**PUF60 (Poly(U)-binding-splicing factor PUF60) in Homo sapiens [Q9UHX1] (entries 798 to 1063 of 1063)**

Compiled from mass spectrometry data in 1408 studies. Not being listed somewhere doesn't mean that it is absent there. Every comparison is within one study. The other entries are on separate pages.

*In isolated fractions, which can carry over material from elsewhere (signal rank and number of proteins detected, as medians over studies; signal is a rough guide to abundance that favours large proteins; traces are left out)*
* REH cells, nucleus — #120 of 1400 (1 study)
* NCI-H358 cells in decellularized lung scaffold, extracellular matrix extract (Homo sapiens with Rattus norvegicus) — #180 of 3000 (1 study)
* HEK293T cells, gel filtration complex fractions — #140 of 1500 (1 study)
* fibroblasts, nucleus (Homo sapiens with Murine respirovirus) — #300 of 6600 (1 study)
* IMR-90 cells, soluble fraction — #320 of 7100 (1 study)
* fetal cortex cerebroids, soluble ECM fraction — #200 of 2800 (1 study)
* fibroblasts, nucleus — #310 of 6600 (1 study)
* HEK293F cells, nucleus — #280 of 5100 (1 study)
* bone marrow mesenchymal stromal cells, culture medium — #170 of 1900 (1 study)
* Huh7 cells, nucleus — #270 of 4200 (1 study)
* HD-MB03 cells, nucleus — #200 of 2200 (1 study)
* HEK293 cells, nucleoplasm — #260 of 3700 (2 studies, 130 to 400)
* HCT116 cells, nucleus — #260 of 3100 (4 studies, 130 to 350)
* naive pluripotent stem cells, chromatin — #380 of 5600 (1 study)
* MDA-MB-231 cells, nucleus — #350 of 4600 (1 study)
* U2OS cells, nucleus — #250 of 2300 (2 studies, 220 to 270)
* stem cells from human exfoliated deciduous teeth, culture medium — #240 of 2100 (1 study)
* SU-DHL-5 cells, chromatin — #300 of 3400 (1 study)
* NCI-H2081 cells, culture medium — #200 of 1400 (1 study)
* HCC4018 cells, culture medium — #200 of 1500 (1 study)
* HEK293 cells, soluble fraction — #370 of 4300 (1 study)
* K562 cells, NP-40-soluble fraction — #410 of 5400 (1 study)
* BLaER1 cells, chromatin — #410 of 4800 (1 study)
* MEG-01 cells, secretome — #290 of 2300 (1 study)
* HEK293 cells, chromatin — #410 of 4500 (1 study)
* A549 cells, nucleus — #240 of 1500 (1 study)
* HAP1 cells, nucleus — #310 of 2400 (1 study)
* HEK293 cells, Sarkosyl-soluble fraction — #380 of 3300 (1 study)
* Huh7 cells, cytoplasm — #520 of 5700 (1 study)
* pancreatic cancer cell lines, culture medium — #440 of 4100 (1 study)
* dental pulp stem cells, culture medium — #340 of 2300 (1 study)
* Huh7 cells, polysomes (Homo sapiens with Dengue virus) — #220 of 880 (1 study)
* HL-60 cells, nucleus — #270 of 1300 (1 study)
* OE21 cells, culture medium — #260 of 1200 (1 study)
* PC-3 cells, membranes — #510 of 4600 (1 study)
* HNSCC cell lines, culture medium — #420 of 3000 (1 study)
* KE-37 cells, centrosomes — #430 of 3000 (1 study)
* lung cancer cell lines, culture medium — #510 of 4100 (1 study)
* SH-SY5Y cells, cell surface — #380 of 2300 (1 study)
* HCT116 cells, cytoplasm — #450 of 3000 (2 studies, 340 to 550)
* RPE1 cells, chromatin — #560 of 4600 (1 study)
* MCF7 cells, extracellular vesicles — #430 of 2600 (1 study)
* Huh7 cells, polysomes (Homo sapiens with Zika virus) — #260 of 960 (1 study)
* myeloma plasma cells, cell surface — #380 of 2000 (1 study)
* PANC-1 cells, culture medium — #460 of 2800 (1 study)
* LS1034 cells, culture medium — #660 of 5700 (1 study)
* 3D bone model, culture medium — #420 of 2300 (1 study)
* colorectal cancer cell lines, culture medium — #600 of 4100 (1 study)
* HEK293T cells, microsomes — #750 of 6400 (1 study)
* HEK293 cells, cytosol — #570 of 3500 (1 study)
* HEK293 cells, exported nanoparticle-condensate complexes — #490 of 2500 (1 study)
* HBEC34-KT cells, culture medium — #360 of 1400 (1 study)
* pancreatic cancer cells, culture medium — #360 of 1300 (1 study)
* MIA PaCa-2 cells, culture medium — #510 of 2600 (2 studies, 360 to 650)
* JEG-3 cells, extracellular vesicles (Homo sapiens with Zika virus) — #400 of 1600 (1 study)
* HCT116 cells, culture medium — #500 of 2400 (2 studies, 410 to 590)
* KU812 cells, RNA-binding proteome — #380 of 1400 (1 study)
* HEK293 cells, culture medium — #520 of 2500 (1 study)
* SUP-B15 cells, cell surface — #510 of 2300 (1 study)
* induced pluripotent stem cells, culture medium — #420 of 1600 (1 study)
* HEK293F cells, cytoplasm — #820 of 5700 (1 study)
* WI-26 fibroblasts, culture medium — #480 of 2000 (1 study)
* cancer-associated fibroblasts, culture medium — #700 of 4100 (1 study)
* BxPC-3 cells, culture medium — #560 of 2600 (1 study)
* K562 cells, lysosomes — #680 of 3700 (1 study)
* HEK293T cells, culture medium — #450 of 1600 (1 study)
* glioblastoma cells, culture medium — #550 of 2300 (1 study)
* KG-1a cells, SMA-resistant membranes — #630 of 2700 (1 study)
* HT-29 cells, culture medium — #570 of 2200 (1 study)
* AMO-1 cells, cell surface — #580 of 2200 (1 study)
* pancreatic ductal adenocarcinoma cells, secretome — #690 of 3100 (1 study)
* fetal cortex cerebroids, cellular CHAPS-soluble fraction — #660 of 2700 (1 study)
* SiHa cells, cytoplasm — #590 of 2200 (1 study)
* BV-173 cells, cell surface — #640 of 2500 (1 study)
* SH-SY5Y cells, extracellular neuromelanin-like granules — #560 of 1900 (1 study)
* HCT116 cells, membranes — #800 of 3800 (1 study)
* BEAS-2B cells, cytoplasm — #810 of 3800 (1 study)
* EBV B lymphoblastoid cells, cell surface — #700 of 2700 (1 study)
* REH cells, cell surface — #650 of 2300 (1 study)
* colorectal cancer organoids, culture medium — #840 of 3700 (1 study)
* U2OS cells, microtubule-enriched residue — #740 of 2800 (1 study)
* myotubes, culture medium — #700 of 2500 (1 study)
* engineered vascular tissue, soluble extract — #1300 of 8100 (1 study)
* Expi293F cells, extracellular vesicles — #760 of 2900 (1 study)
* RPMI 8226 cells, cell surface — #770 of 2900 (2 studies, 710 to 820)
* HEK293F cells, cytosol — #790 of 2900 (1 study)
* engineered vascular tissue, ECM-enriched extract (guanidine) — #1300 of 7800 (1 study)
* L363 cells, cell surface — #810 of 3000 (1 study)
* Jurkat cells, extracellular vesicles — #1000 of 4600 (1 study)
* MDA-MB-231 cells, culture medium — #800 of 2700 (1 study)
* fibroblasts, cytosol — #1200 of 6100 (1 study)
* PC-3 cells, extracellular vesicles — #980 of 3600 (1 study)
* K562 cells, lysosomal insoluble fraction — #980 of 3600 (1 study)
* fibroblasts, cytosol (Homo sapiens with Murine respirovirus) — #1300 of 5900 (1 study)
* bronchial epithelial cells, mucus — #1100 of 4000 (1 study)
* foreskin fibroblasts, cytoplasm — #1400 of 5900 (1 study)
* nasal epithelial cells, mucus — #1100 of 4000 (1 study)
* NGP cells, plasma membrane — #1300 of 5500 (1 study)
* retina, lysis buffer extract — #1200 of 4400 (1 study)
* MDA-MB-231 cells, cytosol — #1200 of 4200 (1 study)
* retina, RIPA buffer extract — #1300 of 4600 (1 study)
* fibroblasts, organelles — #1700 of 6700 (1 study)
* cerebral cortex, microvessels — #1700 of 6100 (1 study)
* angular gyrus, sarkosyl-insoluble fraction — #2100 of 7500 (1 study)

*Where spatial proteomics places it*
* nucleus — U2OS cells, NCI-H1568 cells, NCI-H1975 cells, NCI-H2009 cells, NCI-H727 cells, HEK293 cells, THP-1 cells, iNeurons
* nucleosol — HCC827 cells, MCF7 cells, NCI-H322 cells

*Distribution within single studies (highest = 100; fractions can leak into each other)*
* bone cancer cell lines 100, biliary tract cancer cell lines 86, endometrium cancer cell lines 83, ovary cancer cell lines 78, down to kidney cancer cell lines 50
* neural progenitor cells 100, induced pluripotent stem cells 71, cortical neurons 36
* SUP-B15 cells cell surface 100, BV-173 cells cell surface 66, REH cells cell surface 61, EBV B lymphoblastoid cells cell surface 56, down to KOPN-8 cells cell surface 22
* KG-1 cells 100, KG-1a cells 96, SIG-M5 cells 86, OCI-AML5 cells 81, down to HL-60 cells 43
* RPMI-7951 cells 100, SH-4 cells 100, A375 cells 95, SK-MEL-1 cells 67, down to SK-MEL-3 cells 50
* fractions of trophectoderm stem cells: whole 100, nanovesicles 10, extracellular vesicles 9
* stromal vascular fraction 100, white adipose tissue 60, adipocytes 21
* PH5CH hepatocytes 100, Hep3B cells 80, Huh7 cells 76, HuH-1 cells 64, down to SNU-387 cells 46
* PH5CM-LTb1 cells 100, PH5CH-LTm cells 99, PH5CH cells 83, Hep3B cells 67, down to SNU-387 cells 38
* KURAMOCHI cells 100, OVSAHO cells 58, IGROV1 cells 55, ES-2 cells 55, down to SK-OV-3 cells 34
* fractions of neural stem cells: nucleus 100, whole 27, cytosol 17
* fractions of HEK293T cells: whole 100, microsomes 66, REEP5-positive ER membrane vesicles 51
* fractions of HEK293T cells: whole 100, microsomes 54, SEC61b-positive ER membrane vesicles 47

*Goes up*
* triple-negative breast tumor vs matched adjacent non-tumor tissue [surgically resected breast tissue from patients with triple-negative breast cancer]: 1.7-fold (n=9)
* invasive carcinoma vs FOXJ1-negative epithelium [laser-microdissected epithelial cells from human fallopian tube lesions and high-grade serous carcinoma]: 1.6-fold (n=6)
* CSC-enriched spheroids in serum-free 3D culture vs adherent parental cells in serum-containing medium [human HCT116 colorectal cancer cells]: 1.6-fold (n=3)
* MG132 vs DMSO in complete medium [human HEK293T cells]: 1.6-fold (n=4)
* MG132 vs DMSO in cysteine-free medium [human HEK293T cells]: 2.4-fold (n=4)
* iPSC 201B7 vs parental dermal fibroblasts [human induced pluripotent stem cells 201B7 vs human dermal fibroblasts HDF1388 in culture]: 1.7-fold (n=3)
* JC polyomavirus infection (day 28) vs mock infection [small extracellular vesicles from the supernatant of human iPSC-derived astrocytes]: 2.3-fold (n=4)
* chronic BRAF-inhibitor resistant vs parental, both DMSO-treated [human K029A melanoma cells]: 1.3-fold (n=3)
* hepatocellular carcinoma tumor vs adjacent non-tumor tissue [liver tissue from patients with hepatocellular carcinoma]: 3-fold (n=124)
* hepatocellular carcinoma tumor vs matched adjacent non-tumor tissue [liver tissue of hepatocellular carcinoma patients]: 1.7-fold (n=8)
* lymphocyte-rich hepatocellular carcinoma vs adjacent normal tissue [formalin-fixed paraffin-embedded liver tissue from patients with hepatocellular carcinoma]: 2-fold (n=13)
* severe alcohol-related hepatitis vs healthy liver [RIPA-soluble protein fraction of human liver tissue]: 1.5-fold (n=11)
* acinar cell carcinoma vs normal [formalin-fixed paraffin-embedded pancreas tissue from people]: 1.9-fold (n=9)
* pancreatoblastoma vs normal [formalin-fixed paraffin-embedded pancreas tissue from people]: 2.4-fold (n=9)
* pancreatic ductal adenocarcinoma vs normal [formalin-fixed paraffin-embedded pancreas tissue from people]: 1.6-fold (n=9)
* synovial sarcoma vs undifferentiated pleomorphic sarcoma [formalin-fixed paraffin-embedded soft tissue sarcoma tumours from patients]: 1.5-fold (n=8)
* TNF plus cycloheximide (24 h) vs before treatment [culture supernatant of human THP-1 cells]: 5.7-fold (n=4)
* TNF plus Smac mimetic plus IDN-6556 (3 h) vs untreated [culture supernatant of human U937 cells]: 1.8-fold (n=4)

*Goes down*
* adipogenic differentiation (14 days) vs undifferentiated [human bone marrow-derived mesenchymal stromal cells expanded in culture]: 1.7-fold (n=5)
* neurons vs neural progenitor cells [cortical neurons differentiated from human induced pluripotent stem cells vs neural progenitor cells differentiated from human induced pluripotent stem cells]: 2.8-fold (n=6)
* cortical organoids (IDMA medium) vs undifferentiated iPSCs [10-week cortical organoids differentiated from human induced pluripotent stem cells vs human induced pluripotent stem cells (UCLiOO017-A-1 line)]: 2.2-fold (n=3)
* cortical organoids (BrainPhys medium) vs undifferentiated iPSCs [10-week cortical organoids differentiated from human induced pluripotent stem cells vs human induced pluripotent stem cells (UCLiOO017-A-1 line)]: 3.4-fold (n=3)
* 3D bioreactor vs 2D plate culture, supermeres [conditioned medium of human DiFi colorectal cancer cells]: quantified only in Supermere 2D (n=3)
* AIFM1 knockout vs wild type [AIFM1 complex size-exclusion fractions (100-200 kDa) of lysates from human HEK293T cells]: 1.9-fold (n=4)
* ionizing radiation-induced senescence vs proliferating cells [human hTERT RPE-1 retinal pigment epithelial cells]: 2-fold (n=4)
* poliovirus (3 h) vs mock [polysomes isolated from human Huh7 cells]: 3-fold (n=3)
* Ngn2-induced neurons (18 days) vs hiPSCs [human hiPSC-derived Ngn2-induced neurons vs human hiPSCs]: 1.7-fold (n=2)
* day 1 vs day 0 of neuronal differentiation [H9 human embryonic stem cells differentiating into induced neurons by NGN2 induction]: 2-fold (n=2)
* day 2 vs day 0 of neuronal differentiation [H9 human embryonic stem cells differentiating into induced neurons by NGN2 induction]: 1.7-fold (n=2)
* day 4 vs day 0 of neuronal differentiation [H9 human embryonic stem cells differentiating into induced neurons by NGN2 induction]: 1.7-fold (n=2)
* day 6 vs day 0 of neuronal differentiation [H9 human embryonic stem cells differentiating into induced neurons by NGN2 induction]: 1.5-fold (n=2); this study has 3 more such comparisons
* 9 days of differentiation vs undifferentiated iPSCs [human iPSC-derived NGN2-induced glial-free excitatory neurons (igNeurons) differentiated from iPSCs]: 1.5-fold (n=3)
* day 40 neurons vs undifferentiated iPSCs [human iPSC-derived NGN2-induced glial-free excitatory neurons (igNeurons) differentiated from iPSCs]: 4.1-fold (n=3)
* day 7 of neuronal induction vs undifferentiated iPSCs [human iPSC-derived cells carrying doxycycline-inducible NGN2, cultured feeder-free]: 1.6-fold (n=3)
* day 14 of neuronal induction vs undifferentiated iPSCs [human iPSC-derived cells carrying doxycycline-inducible NGN2, cultured feeder-free]: 1.9-fold (n=3)
* day 60 vs day 5 of maturation, wild type [human iPSC-derived cardiomyocytes]: 1.8-fold (n=3)
* day 60 vs day 5 of maturation, cTnC D65A mutant [human iPSC-derived cardiomyocytes]: 3.8-fold (n=3)
* day 7 of neuronal differentiation vs undifferentiated iPSCs [human KOLF2.1J iPSCs differentiated into neurons in culture]: 1.5-fold (n=5)
* day 10 of neuronal differentiation vs undifferentiated iPSCs [human KOLF2.1J iPSCs differentiated into neurons in culture]: 1.7-fold (n=5)
* day 14 of neuronal differentiation vs undifferentiated iPSCs [human KOLF2.1J iPSCs differentiated into neurons in culture]: 2.2-fold (n=5)
* day 21 of neuronal differentiation vs undifferentiated iPSCs [human KOLF2.1J iPSCs differentiated into neurons in culture]: 2.6-fold (n=5)
* day 28 of neuronal differentiation vs undifferentiated iPSCs [human KOLF2.1J iPSCs differentiated into neurons in culture]: 3-fold (n=5)
* day 11 of differentiation vs day 0 iPSCs [human Ff-I01 iPSCs differentiated into hepatocyte-like cells in 2D culture]: 1.4-fold (n=3)
* day 13 of differentiation vs day 0 iPSCs [human Ff-I01 iPSCs differentiated into hepatocyte-like cells in 2D culture]: 1.8-fold (n=3)
* day 17 of differentiation vs day 0 iPSCs [human Ff-I01 iPSCs differentiated into hepatocyte-like cells in 2D culture]: 2.4-fold (n=2)
* day 21 of differentiation vs day 0 iPSCs [human Ff-I01 iPSCs differentiated into hepatocyte-like cells in 2D culture]: 2.2-fold (n=3)
* MYLIP knockdown vs non-targeting control [lysosomes isolated by Lyso-IP from human K562 CRISPRi cells (total lysosomal extract)]: 1.4-fold (n=3)
* ATP6V1E1 knockdown vs non-targeting control [lysosomes isolated by Lyso-IP from human K562 CRISPRi cells (total lysosomal extract)]: 2.7-fold (n=3)
* hepatocellular carcinoma vs intrahepatic cholangiocarcinoma on normal liver [fresh-frozen tumour tissue from patients with liver or bile duct cancers]: 2.4-fold (n=6)
* day 15 of differentiation vs day 0, wild type [human LUHMES cells differentiated towards neurons in culture]: 1.5-fold (n=3)
* palbociclib (7 days) vs DMSO, in serum-containing medium [human MDA-MB-231 breast cancer cells]: 1.8-fold (n=2)
* palbociclib (7 days) vs DMSO, serum-free medium for the last 24 h [human MDA-MB-231 breast cancer cells]: 1.5-fold (n=3)
* day 59 duct-like organoids vs day 13 pancreatic progenitors [pancreatic cells differentiated in vitro from human embryonic stem cell line HUES8]: 1.3-fold (n=3)
* cisplatin-induced drug-resistant cells vs parental [single human PC3 prostate cancer cells]: 1.6-fold (n=72)
* day 18 vs day 0 of neuronal induction, 2D culture [human ReNcell neural stem cells differentiated into neurons]: 1.6-fold (n=2)
* day 8 vs day 0 of neuronal induction, 3D culture [human ReNcell neural stem cells differentiated into neurons]: 1.4-fold (n=2)
* day 18 vs day 0 of neuronal induction, 3D culture [human ReNcell neural stem cells differentiated into neurons]: 1.8-fold (n=2)
* palbociclib 6 days vs 2 days [human RPE1 cells arrested in G1 with palbociclib]: 1.3-fold (n=3)
* retinoic acid in 10% FBS for 6 days vs undifferentiated [human SH-SY5Y neuroblastoma cells]: 1.7-fold (n=3)
* lytic reactivation vs latent, both UV-crosslinked [XRNAX interphase extracts from KSHV-infected human TREx-BCBL1-RTA cells]: 1.8-fold (n=2)
* aging vs control [human WI-38 fibroblast cells]: 1.8-fold

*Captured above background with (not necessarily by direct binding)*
* modified AMANZI A RNA pull-down vs sense control RNA pull-down [RNA pull-downs from nuclear extract of human cultured cells]: 29-fold (n=3)
* unmodified AMANZI A RNA pull-down vs sense control RNA pull-down [RNA pull-downs from nuclear extract of human cultured cells]: 23-fold (n=3)
* AMANZI G RNA pull-down vs sense control RNA pull-down [RNA pull-downs from nuclear extract of human cultured cells]: 27-fold (n=3)
* HUWE1 pull-down vs IgG control, parental cells [immunoprecipitates from parental human HCT116 cells]: quantified only in Parental HUWE1 IP (n=3)
* DDX5 IP vs IgG IP, mock-infected [anti-DDX5 immunoprecipitates from human HCT116 cells]: quantified only in Mock DDX5 (n=2)
* DDX5 IP vs IgG IP, SINV-infected [anti-DDX5 immunoprecipitates from human HCT116 cells]: quantified only in SINV DDX5 (n=3)
* anti-p62 immunoprecipitation vs IgG control, parental cells with DMSO [immunoprecipitates from human HCT116 colon carcinoma cells]: quantified only in WT p62 DMSO (n=4)
* EdU-biotin nascent DNA pull-down vs no biotin-azide control [nascent DNA iPOND pull-downs from human HCT116 cells]: quantified only in untreated (n=3)
* PTBP1 decoy oligonucleotide pull-down vs scrambled oligonucleotide pull-down [biotinylated RNA oligonucleotide pull-downs from nuclear extract of human HEK293 cells]: 14-fold (n=3)
* full-length RNPS1-TurboID vs NLS-TurboID control [streptavidin pull-downs of biotinylated proteins from human HEK293 Flp-In T-REx cells expressing FLAG-TurboID constructs]: 5.8-fold (n=4)
* RNPS1 C-terminal deletion-TurboID vs NLS-TurboID control [streptavidin pull-downs of biotinylated proteins from human HEK293 Flp-In T-REx cells expressing FLAG-TurboID constructs]: 2.7-fold (n=4)
* full-length RNPS1-UltraID vs NLS-UltraID control [streptavidin pull-downs of biotinylated proteins from human HEK293 Flp-In T-REx cells expressing Myc-UltraID constructs]: 9.6-fold (n=4)
* tLT330-BirA*Flag pull-down vs BirA*Flag alone [streptavidin pull-downs from human HEK293 cells]: 4.1-fold (n=3)
* AMP-Rlig1 pull-down vs bead control, menadione-treated cells [pull-downs with recombinant AMP-Rlig1 from lysates of human HEK293 Rlig1-knockout cells vs pull-downs with beads alone from lysates of human HEK293 Rlig1-knockout cells]: 3.8-fold (n=3)
* PSMA4-BirA* pull-down vs BirA* alone [streptavidin pull-downs from human HEK293T (Flp-In T-REx 293) cells with tetracycline-induced expression of the biotin ligase BirA*, grown with biotin]: 4.3-fold (n=4)
* full-length HA-NS1 (PR8, S103/I106, G184) pull-down vs untransfected control [anti-HA pull-downs from human HEK293T cells]: 2.3-fold (n=4)
* GFP-WDFY2 pull-down vs GFP alone [GFP-Trap pull-downs from human hTERT-RPE1 cells stably expressing GFP-WDFY2 vs GFP-Trap pull-downs from human hTERT-RPE1 cells stably expressing GFP]: quantified only in GFP-WDFY2 (n=3)
* UV crosslinked vs no UV, both after 100 uM arsenite for 1 h [eRIC RNA-binding protein captures from nuclear fractions of human HuH7 cells]: 3.3-fold (n=3)
* probe BG135 pull-down vs control beads [streptavidin bead pull-downs from lysate of human INA-6 myeloma cells]: 25-fold (n=3)
* anti-TBX5 pull-down vs control [anti-TBX5 pull-downs from nuclear extracts of human iPSC-derived cardiac progenitors]: quantified only in TBX5 (n=3)
* CP110 pull-down vs no-antibody control [centrosome-bait immunoprecipitates from iPSC-derived human neurons (day 40)]: quantified only in CP110 (n=4)
* EV RNA-tagged pull-down vs control, 1 h co-incubation [RNA-binding protein pull-downs from human Jurkat T cells co-incubated with EVs from RBE cells]: 6.3-fold (n=3)
* EV RNA-tagged pull-down vs control, 5 h co-incubation [RNA-binding protein pull-downs from human Jurkat T cells co-incubated with EVs from RBE cells]: quantified only in EV RNA 5 h (n=3)
* Kv1.3-TurboID fusion pull-down vs non-TurboID control pull-down [streptavidin pull-downs of biotinylated proteins from human Jurkat T cells]: quantified only in Kv1.3-TurboID (n=3)
* SRSF7-GFP pull-down vs GFP alone, both with DMSO-free untreated cells [anti-GFP pull-downs from human MDA-MB-231 cells expressing SRSF7-GFP vs anti-GFP pull-downs from human MDA-MB-231 cells expressing GFP]: 4.1-fold (n=4)
* DDR1 pY484 phosphopeptide pull-down vs blocked beads [pull-downs from a mixed lysate of human Jurkat, MCF-7, MV4-11 and SK-N-BE2 cells]: 2.3-fold (n=14, technical repeats)
* IRF9-TurboID vs TurboID-GFP, both with IFN-α2 for 120 min [streptavidin pull-downs of biotinylated proteins from human MRC-5/hTERT lung fibroblasts expressing TurboID fusions]: 5-fold (n=3)
* anti-BOLL pull-down vs IgG control pull-down [immunoprecipitates from oocyte-like cells differentiated from human H9 embryonic stem cells with BMP4 and BOLL overexpression]: 3.9-fold (n=2)
* vA-202 lncRNA pull-down vs beads-only control [streptavidin bead pull-downs from human ovarian cancer epithelial cell lysate]: quantified only in vA-202 RNA (n=3)
* CDIPTOSP RNA pull-down vs control pull-down [RNA pull-downs from human SKOV3 ovarian cancer cell lysate]: 2.8-fold (n=2)
* anti-phospho-STAT3 (Y705) pull-down vs IgG control pull-down, scrambled siRNA [pull-downs from human primary CD4+ T cells differentiated in culture into Th17 cells]: quantified only in Scrambled pSTAT3 (n=4)
* poly(I:C) vs poly(C) [nucleic acid affinity pull-downs from lysates of human THP-1 cells]: 3.9-fold (n=4)
* CDK11 pull-down vs rabbit IgG, DMSO-treated cells [pull-downs from nuclear and chromatin lysates of human THP-1 cells]: 13-fold (n=3)
* CDK11 pull-down vs rabbit IgG, OTS964-treated cells [pull-downs from nuclear and chromatin lysates of human THP-1 cells]: 11-fold (n=3)
* AR pull-down vs normal rabbit serum control pull-down, both with DHT for 2 h [RIME chromatin pull-downs from human VCaP cells]: quantified only in AR DMSO DHT (n=3)

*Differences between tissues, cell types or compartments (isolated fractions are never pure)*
* embryonal carcinoma cells vs foreskin fibroblasts [Homo sapiens]: 1.9-fold higher (n=3)
* primary adipocytes vs stromal vascular fraction [Homo sapiens]: 4.4-fold lower (n=7)
* immune-enriched vs tumor-enriched cellular neighborhood [archival FFPE triple-negative breast cancer tissue, laser-microdissected cellular neighborhoods]: 2.1-fold lower (n=4)
* nucleus vs cytoplasm in mock-infected cells [Homo sapiens cultured cells]: 7.1-fold higher (n=4)
* supermeres vs extracellular vesicle pellet, 2D culture [conditioned medium of human DiFi colorectal cancer cells]: quantified only in Supermere 2D (n=3)
* embryonic stem cells vs foreskin fibroblasts [Homo sapiens]: 1.8-fold higher (n=3)
* foreskin fibroblasts vs H9 embryonic stem cells [Homo sapiens]: 1.4-fold lower (n=3)
* foreskin fibroblasts vs HS980 embryonic stem cells [Homo sapiens]: 1.4-fold lower (n=3)
* nuclear vs cytoplasmic fraction, mock-infected [Homo sapiens foreskin fibroblasts]: 2.1-fold lower (n=3)
* nuclear fraction vs cytoplasmic fraction [Homo sapiens HEK293F cells]: 3.9-fold higher (n=4)
* microsomes vs cell lysate [human HEK293T cells expressing cleavable epitope-tagged REEP5]: 1.6-fold lower (n=3)
* microsomes vs cell lysate [human HEK293T cells expressing cleavable epitope-tagged SEC61b]: 1.9-fold lower (n=3)
* HepG2 cells vs PH5CH hepatocytes [Homo sapiens]: 1.6-fold lower (n=3)
* HLE cells vs PH5CH hepatocytes [Homo sapiens]: 1.8-fold lower (n=3)
* neurites vs somata, wild-type ZNF804A [Homo sapiens iPSC-derived cortical neurons]: 2.1-fold lower (n=5)
* KURAMOCHI vs OVSAHO cells [Homo sapiens]: 1.7-fold higher (n=6)
* KURAMOCHI vs NIHOVCAR3 cells [Homo sapiens]: 2.1-fold higher (n=6)
* KURAMOCHI vs CAOV3 cells [Homo sapiens]: 2.2-fold higher (n=6)
* liver sinusoidal endothelial cells vs hepatocytes [Homo sapiens]: 2.1-fold higher (n=3)
* low-density vs normal-density neutrophils, both from G-CSF-treated donors [Homo sapiens]: 2.7-fold higher (n=6)
* low-density vs normal-density neutrophils, both after surgery [Homo sapiens]: 5.4-fold higher (n=4)
* nucleus vs whole cell input [human neural stem cells]: 3.6-fold higher (n=4)
* nucleus vs cytosol [human neural stem cells]: 5.8-fold higher (n=4)
* stroma vs tumor epithelium [Homo sapiens]: 4.2-fold lower (n=15)
* PC3 vs 22RV1 cells, both vehicle controls in full medium [Homo sapiens]: 3.5-fold higher (n=2)
* type II vs type I fibers, before training [Homo sapiens skeletal muscle]: 2.2-fold lower (n=12)
* type II vs type I fibers, before training [Homo sapiens skeletal muscle]: 2-fold lower (n=12)
* small extracellular vesicles vs cell lysate [human SW480 colorectal cancer cells]: quantified only in SW480 lysate (n=3)
* small membrane-bound remnants vs cell lysate [human SW480 colorectal cancer cells]: quantified only in SW480 lysate (n=3)
* extracellular vesicles vs whole cell lysate [Homo sapiens trophectoderm stem cells]: 11-fold lower (n=6)
* whole adipose tissue vs stromal vascular fraction [Homo sapiens]: 1.6-fold lower (n=7)

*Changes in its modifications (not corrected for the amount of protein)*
* S112 phosphorylation (Q9UHX1): 10% serum (10 min) vs untreated [human cardiac myocytes (HCM) in culture]: 2.5-fold higher (n=4)
* S206 phosphorylation (Q9UHX1): 10% serum (10 min) vs untreated [human ML-1 cells]: 1.7-fold lower (n=4)
* S501 phosphorylation (A0A0J9YYL3): DYRK1A(WT)-SFB overexpression vs parental [human RPE-1 retinal pigment epithelial cells]: 2.4-fold lower (n=4)
* S501 phosphorylation (A0A0J9YYL3): kinase-dead DYRK1A(K188R)-SFB vs wild-type DYRK1A-SFB overexpression [human RPE-1 retinal pigment epithelial cells]: 2.2-fold higher (n=4)
* T311 phosphorylation (Q9UHX1): additional 10% serum (10 min) vs untreated [human SU-DHL-4 cells]: 93-fold lower (n=4)
* T314 phosphorylation (Q9UHX1): 10% serum (10 min) vs untreated [human BT-474 cells]: 2.8-fold higher (n=4)
* T314 phosphorylation (Q9UHX1): 10% serum (10 min) vs untreated [human cardiac myocytes (HCM) in culture]: 7.3-fold higher (n=4)
* T314 phosphorylation (Q9UHX1): 10% serum (10 min) vs untreated [human DLD-1 cells]: 4.7-fold higher (n=4)
* T314 phosphorylation (Q9UHX1): 10% serum (10 min) vs untreated [human HaCaT cells]: 3.8-fold higher (n=4)
* T314 phosphorylation (Q9UHX1): Salmonella infection (30 min) vs uninfected [human HCT116 cells]: 3-fold higher (n=3)
* T314 phosphorylation (Q9UHX1): Salmonella infection for 2 h vs 30 min [human HCT116 cells]: 2.2-fold lower (n=3)
* T314 phosphorylation (Q9UHX1): 10% serum (10 min) vs untreated [human HepG2 cells]: 1.5-fold higher (n=4)
* T314 phosphorylation (Q9UHX1): 10% serum (10 min) vs untreated [human MIA PaCa-2 cells]: 1.8-fold higher (n=4)
* T314 phosphorylation (Q9UHX1): 10% serum (10 min) vs untreated [human ML-1 cells]: 3.7-fold higher (n=4)
* T314 phosphorylation (Q9UHX1): vvDD-IL2 vaccinia virus infection vs mock [human PANC-1 pancreatic carcinoma cells]: 1.6-fold higher (n=4)
* T314 phosphorylation (Q9UHX1): SCF (8 min) vs untreated [human skin-derived mast cells cultured from skin]: quantified only in SCF 8 min (n=3)
* T314 phosphorylation (Q9UHX1): SCF (30 min) vs untreated [human skin-derived mast cells cultured from skin]: quantified only in SCF 30 min (n=3)
* T314 phosphorylation (Q9UHX1): SCF (8 min) vs untreated [human skin-derived mast cells cultured from foreskin tissue]: quantified only in SCF 8 min (n=3)
* T314 phosphorylation (Q9UHX1): SCF (30 min) vs untreated [human skin-derived mast cells cultured from foreskin tissue]: quantified only in SCF 30 min (n=3)
* T60 phosphorylation (Q9UHX1): vvDD-IL2 vaccinia virus infection vs mock [human PANC-1 pancreatic carcinoma cells]: 1.7-fold lower (n=4)